# DG 16:1_18:1

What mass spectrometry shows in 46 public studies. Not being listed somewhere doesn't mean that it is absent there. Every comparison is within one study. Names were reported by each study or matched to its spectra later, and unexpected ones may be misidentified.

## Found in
blood plasma (Homo sapiens) | 6 studies
liver (Mus musculus) | 5 studies
blood plasma (Mus musculus) | 3 studies
blood serum (Homo sapiens) | 2 studies
left ventricle (Homo sapiens) | 2 studies
MIA PaCa-2 cells (Homo sapiens) | 2 studies
liver tumor (Mus musculus) | 2 studies
blood serum (Bos taurus) | 1 study
Abram cells (Canis lupus familiaris) | 1 study
Angus cells (Canis lupus familiaris) | 1 study
Bliley cells (Canis lupus familiaris) | 1 study
CML6M cells (Canis lupus familiaris) | 1 study
CMT12 cells (Canis lupus familiaris) | 1 study
CMT27 cells (Canis lupus familiaris) | 1 study
CTAC cells (Canis lupus familiaris) | 1 study
Cindy-HSA cells (Canis lupus familiaris) | 1 study
D17 cells (Canis lupus familiaris) | 1 study
DH82 cells (Canis lupus familiaris) | 1 study
Den-HSA cells (Canis lupus familiaris) | 1 study
Gracie cells (Canis lupus familiaris) | 1 study
HMPOS cells (Canis lupus familiaris) | 1 study
Jones cells (Canis lupus familiaris) | 1 study
Kinsey cells (Canis lupus familiaris) | 1 study
McKinley cells (Canis lupus familiaris) | 1 study
Moresco cells (Canis lupus familiaris) | 1 study
Nike cells (Canis lupus familiaris) | 1 study
OS24 cells (Canis lupus familiaris) | 1 study
OSA8 cells (Canis lupus familiaris) | 1 study
PARKS cells (Canis lupus familiaris) | 1 study
SB cells (Canis lupus familiaris) | 1 study
STSA-1 cells (Canis lupus familiaris) | 1 study
Tyler1 cells (Canis lupus familiaris) | 1 study
Tyler2 cells (Canis lupus familiaris) | 1 study
Yamane cells (Canis lupus familiaris) | 1 study
head (Drosophila melanogaster) | 1 study
HEK293 cells (Homo sapiens) | 1 study
tongue (Homo sapiens) | 1 study
subcutaneous adipose tissue (Homo sapiens) | 1 study
visceral adipose tissue (Homo sapiens) | 1 study
22Rv1 cells (Homo sapiens) | 1 study
bone (Homo sapiens) | 1 study
adipose stem cells (Homo sapiens) | 1 study
A375 cells (Homo sapiens) | 1 study
umbilical cord blood plasma (Homo sapiens) | 1 study
HCT116 spheroids (Homo sapiens) | 1 study
HT-29 spheroids (Homo sapiens) | 1 study
MCF-7 cells (Homo sapiens) | 1 study
T-47D cells (Homo sapiens) | 1 study
A549 cells (Homo sapiens) | 1 study
PANC-1 cells (Homo sapiens) | 1 study
Hep3B cells (Homo sapiens) | 1 study
HT-1080 cells (Homo sapiens) | 1 study
adipocyte spheroids (Homo sapiens) | 1 study
white adipose tissue (Homo sapiens) | 1 study
C2C12 cells (Mus musculus) | 1 study
ear skin (Mus musculus) | 1 study
heart (Mus musculus) | 1 study
bone marrow-derived macrophages (Mus musculus) | 1 study
entorhinal cortex (Mus musculus) | 1 study
primary visual cortex (Mus musculus) | 1 study
lung (Mus musculus) | 1 study
lung (Mus musculus with Mycobacterium tuberculosis) | 1 study
inguinal adipose tissue (Mus musculus) | 1 study
perigonadal adipose tissue (Mus musculus) | 1 study
heart ventricle (Mus musculus) | 1 study
CD8+ T cells (Mus musculus) | 1 study
white adipose tissue (Myotis lucifugus) | 1 study

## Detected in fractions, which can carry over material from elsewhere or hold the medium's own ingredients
skeletal muscle, mitochondria (Homo sapiens) | 1 study
kidney cortex, mitochondria (Rattus norvegicus) | 1 study

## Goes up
diabetic kidney disease vs healthy control [blood plasma of adult human donors]: 1.9-fold (n=15)
TLR2 ligand (48 h) vs untreated [bone marrow-derived macrophages from male C57BL/6J mice]: 3.9-fold (n=4)
TLR3 ligand (48 h) vs untreated [bone marrow-derived macrophages from male C57BL/6J mice]: 2.1-fold (n=4)
TLR4 ligand (48 h) vs untreated [bone marrow-derived macrophages from male C57BL/6J mice]: 5.5-fold (n=4)
TLR7 ligand (48 h) vs untreated [bone marrow-derived macrophages from male C57BL/6J mice]: 10-fold (n=4); this study has 4 more such comparisons
TLR7 ligand (24 h) vs untreated [bone marrow-derived macrophages differentiated in culture from C57BL/6J mice]: 2.1-fold (n=4)
TLR9 ligand (24 h) vs untreated [bone marrow-derived macrophages differentiated in culture from C57BL/6J mice]: 2.2-fold (n=4)
TLR2 ligand (48 h) vs untreated [bone marrow-derived macrophages differentiated in culture from C57BL/6J mice]: 2.8-fold (n=4)
TLR7 ligand (48 h) vs untreated [bone marrow-derived macrophages differentiated in culture from C57BL/6J mice]: 5.7-fold (n=4)
TLR9 ligand (48 h) vs untreated [bone marrow-derived macrophages differentiated in culture from C57BL/6J mice]: 5-fold (n=4)
TLR2 ligand (48 h) vs untreated, wild type [bone marrow-derived macrophages from C57BL/6J mice]: 3.1-fold (n=4)
TLR2 ligand (48 h) vs untreated, TRIF knockout [bone marrow-derived macrophages from C57BL/6J mice]: 2.7-fold (n=4)
TLR3 ligand (48 h) vs untreated, TRIF knockout [bone marrow-derived macrophages from C57BL/6J mice]: 1.8-fold (n=4)
TLR4 ligand (48 h) vs untreated, TRIF knockout [bone marrow-derived macrophages from C57BL/6J mice]: 2.3-fold (n=3)
TLR2 ligand (48 h) vs untreated [bone marrow-derived macrophages from C57BL/6J mice]: 4-fold (n=4)
TLR4 ligand (48 h) vs untreated [bone marrow-derived macrophages from C57BL/6J mice]: 1.8-fold (n=4)
TLR7 ligand (48 h) vs untreated [bone marrow-derived macrophages from C57BL/6J mice]: 5.6-fold (n=4)
TLR9 ligand (48 h) vs untreated [bone marrow-derived macrophages from C57BL/6J mice]: 4.6-fold (n=4)
TLR2 ligand (48 h) vs untreated, in MyD88 knockout [bone marrow-derived macrophages from C57BL/6J mice]: 1.5-fold (n=4)
TLR4 ligand vs untreated [bone marrow-derived macrophages from C57BL/6J mice, wild-type]: 2-fold (n=4)
interferon-gamma vs untreated, in IFNAR knockout cells [bone marrow-derived macrophages from C57BL/6J mice, IFNAR knockout]: 2-fold (n=4)
TLR4 ligand vs untreated, in IFNAR knockout cells [bone marrow-derived macrophages from C57BL/6J mice, IFNAR knockout]: 3-fold (n=4)
TLR4 ligand plus interferon-gamma vs untreated, in IFNAR knockout cells [bone marrow-derived macrophages from C57BL/6J mice, IFNAR knockout]: 2.1-fold (n=4)
Fads2 knockout vs wild type [ear skin of 8-10 week old male C57BL/6J mice]: 1.7-fold (n=3)
cerulenin (IC50, 48 h) vs control [human HCT 116 colorectal cancer spheroids]: 1.7-fold (n=5)
infarct region 3 h after ischemia/reperfusion vs sham control [left ventricle heart tissue of mice]: 10-fold (n=6)
border region 3 h after ischemia/reperfusion vs sham control [left ventricle heart tissue of mice]: 8.6-fold (n=6)
chronic 10% CCl4 vs olive oil control [liver of adult male mice]: 2.9-fold (n=6)
hepatocyte-specific Fitm2 knockout vs floxed control [liver of chow-fed mice]: 2-fold (n=5)

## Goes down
NRF2 Neh4,5 mutant vs luciferase construct, both with doxycycline [human A549 lung cancer cells with doxycycline-inducible NRF2 shRNA and rescue construct]: 1.7-fold (n=4)
swim training (4 weeks) vs non-swimming [blood plasma of adult male FVB/N mice]: 2.4-fold (n=6)
TLR3 ligand (24 h) vs untreated [bone marrow-derived macrophages differentiated in culture from C57BL/6J mice]: 2.5-fold (n=4)
TLR4 ligand (24 h) vs untreated [bone marrow-derived macrophages differentiated in culture from C57BL/6J mice]: 2-fold (n=4)
TLR3 ligand (48 h) vs untreated [bone marrow-derived macrophages differentiated in culture from C57BL/6J mice]: 1.6-fold (n=4)
TLR3 ligand vs untreated [bone marrow-derived macrophages from C57BL/6J mice, wild-type]: 1.6-fold (n=4)
phosphoethanolamine (1 day) vs control medium [activated OT-I CD8+ T cells from mice expanded in culture]: 3.9-fold (n=5)
phosphoethanolamine (3 days) vs control medium [activated OT-I CD8+ T cells from mice expanded in culture]: 4.3-fold (n=5)
phosphoethanolamine (5 days) vs control medium [activated OT-I CD8+ T cells from mice expanded in culture]: 4.4-fold (n=5)
giredestrant (1 nM, 7 days) vs DMSO [human MCF-7 breast cancer cells]: 2.4-fold (n=4)
palbociclib (200 nM, 7 days) vs DMSO [human MCF-7 breast cancer cells]: 2-fold (n=4)
giredestrant plus palbociclib (7 days) vs DMSO [human MCF-7 breast cancer cells]: 3.8-fold (n=4)
giredestrant (1 nM, 7 days) vs DMSO [human T-47D breast cancer cells]: 1.6-fold (n=4)
palbociclib (200 nM, 7 days) vs DMSO [human T-47D breast cancer cells]: 1.5-fold (n=4)
giredestrant plus palbociclib (7 days) vs DMSO [human T-47D breast cancer cells]: 2.9-fold (n=4)
caPI3K transgene (homozygous) vs non-transgenic, females [ventricles of approximately 20-week-old female FVB/N mice]: 1.5-fold (n=12)